== H1-5 (Histone H1.5) in Rattus norvegicus ==

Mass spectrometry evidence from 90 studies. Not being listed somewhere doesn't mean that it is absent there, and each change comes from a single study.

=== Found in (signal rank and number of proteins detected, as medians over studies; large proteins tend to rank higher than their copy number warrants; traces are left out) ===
spleen; rank 12 of 2600 (1 study)
heart primordium; rank 46 of 7200 (1 study)
atrial cardiomyocytes; rank 41 of 4400 (1 study)
thymus; rank 48 of 3800 (1 study)
lung; rank 58 of 5100 (3 studies, 52 to 500)
cerebellum molecular layer; rank 62 of 5100 (1 study)
primitive heart tube; rank 81 of 7100 (1 study)
glomerulus; rank 140 of 6200 (1 study)
Sertoli cells; rank 160 of 4400 (1 study)
cerebellar white matter; rank 200 of 4900 (1 study)
NR8383 cells; rank 270 of 6000 (1 study)
ependymal cells; rank 120 of 1100 (1 study)
astrocytes; rank 240 of 3700 (1 study)
periodontal ligament; rank 100 of 600 (1 study)
bone marrow mesenchymal stromal cells; rank 420 of 7300 (1 study)
skeletal muscle; rank 270 of 2600 (2 studies, 170 to 360)
kidney tubules; rank 420 of 5900 (1 study)
kidney; rank 370 of 4000 (6 studies, 94 to 780)
tendon; rank 88 of 220 (1 study)
skin; rank 180 of 780 (1 study)
heart ventricle; rank 320 of 2100 (1 study)
cardiomyocytes; rank 480 of 3500 (4 studies, 170 to 1800)
submandibular gland; rank 660 of 4700 (1 study)
ovary; rank 540 of 2400 (1 study)
trigeminal ganglion; rank 780 of 4800 (1 study)
muscle; rank 430 of 1400 (1 study)
oligodendrocyte precursor cells; rank 670 of 3400 (1 study)
neurointermediate lobe of pituitary; rank 990 of 7400 (2 studies, 750 to 1200)
testis; rank 630 of 3000 (4 studies, 48 to 1100)
brain; rank 660 of 3200 (7 studies, 37 to 1700)
biotube graft; rank 470 of 1600 (1 study)
colon; rank 510 of 1800 (1 study)
cortical neurons; rank 760 of 3300 (2 studies, 370 to 1100)
RCS cells; rank 780 of 3400 (1 study)
blood; rank 510 of 1400 (1 study)
heart left ventricle; rank 810 of 3300 (4 studies, 530 to 1100)
cardiomyocyte-neuron co-culture; rank 740 of 2500 (1 study)
heart; rank 800 of 2100 (14 studies, middle half 510 to 1000)
medial amygdala; rank 1400 of 4500 (1 study)
spermatids; rank 1400 of 4200 (1 study)
visual cortex; rank 930 of 1900 (1 study)
hippocampus; rank 1400 of 4600 (6 studies, 780 to 1900)
medial prefrontal cortex; rank 1400 of 4500 (1 study)
NR8383 macrophages; rank 780 of 1300 (1 study)
spinal cord; rank 1600 of 5500 (4 studies, 270 to 3100)
cerebral cortex; rank 1400 of 3900 (1 study)
lateral septum; rank 1400 of 3800 (1 study)
C6 cells; rank 880 of 1300 (1 study)
spermatocytes; rank 1600 of 4300 (1 study)
liver; rank 1500 of 3400 (11 studies, middle half 610 to 1800)
frontal cortex; rank 2100 of 5800 (2 studies, 1300 to 2900)
neocortex; rank 1900 of 3300 (1 study)
prostate; rank 2600 of 3900 (1 study)

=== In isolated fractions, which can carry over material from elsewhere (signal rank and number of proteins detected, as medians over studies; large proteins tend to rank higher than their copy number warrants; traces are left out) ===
precision-cut lung slices, culture medium; rank 13 of 220 (1 study)
spleen, extracellular matrix extract; rank 69 of 480 (1 study)
liver, microsomes; rank 390 of 5400 (1 study)
spermatids, manchette; rank 220 of 1700 (1 study)
forebrain, nucleus; rank 170 of 850 (1 study)
L6 myoblasts, membranes; rank 710 of 6200 (1 study)
hippocampus, synaptoneurosomes; rank 840 of 3800 (1 study)

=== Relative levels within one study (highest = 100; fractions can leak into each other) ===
spleen 100, lung 29, heart 13, kidney 8, down to testis 2
lung 100, skeletal muscle 45, kidney 39, testis 15

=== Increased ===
MCAO with 7 days reperfusion vs sham, in right cerebral cortex of adult rats: 2.2× (n=4)
MCAO with 14 days reperfusion vs sham, in right cerebral cortex of adult rats: 1.9× (n=4)
myocardial infarction vs sham operation, 15 days after operation, in heart tissue of rats: 1.7× (n=3)
pregnancy (day 18 of gestation) vs non-pregnant, in liver of adult female Wistar rats: 1.5× (n=7)
Torin1 vs untreated, wild type, in rat RCS chondrosarcoma cells: 1.5× (n=4)

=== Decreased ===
angiotumoroid (tumor cells plus microvascular fragments) vs tumor cell spheroid, in angiotumoroids of primary rat breast tumor cells co-cultured with adipose-derived microvascular fragments in low-attachment culture vs spheroids of primary rat breast tumor cells grown in low-attachment culture: 1.7× (n=4)
100 µM proprotein convertase inhibitor vs DMSO, in serum-free culture medium of rat C6 glioma cells: 5× (n=3)
150 µM proprotein convertase inhibitor vs DMSO, in serum-free culture medium of rat C6 glioma cells: 7.7× (n=3)
TNBS-induced ulcerative colitis vs untreated control, in colon tissue of rats: 23× (n=3)

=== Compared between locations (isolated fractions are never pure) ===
cardiac fibroblasts vs cardiomyocytes, in Rattus norvegicus: 2× lower (n=3)
defect callus with scaffold vs contralateral bone, diabetic rats, 21 days, in femoral bone tissue of rats: 1.6× higher (n=4)
kidney vs lung, in Rattus norvegicus: 3.2× lower (n=8, technical repeats)
tubules vs glomeruli, after ex vivo perifusion, in Rattus norvegicus: 2.8× lower (n=3)
lung vs kidney, in Rattus norvegicus: 2.3× higher (n=4)
skeletal muscle vs liver, both fresh frozen, in Rattus norvegicus: 1.6× higher (n=4)
testis vs liver, both fresh frozen, in Rattus norvegicus: 1.9× lower (n=4)
testis vs kidney, in Rattus norvegicus: 2.5× lower (n=4)

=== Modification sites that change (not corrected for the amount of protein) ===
S18 phosphorylation (D3ZBN0): hyperosmotic stress vs untreated, in differentiated rat L6 myotubes: 1.6× lower (n=3)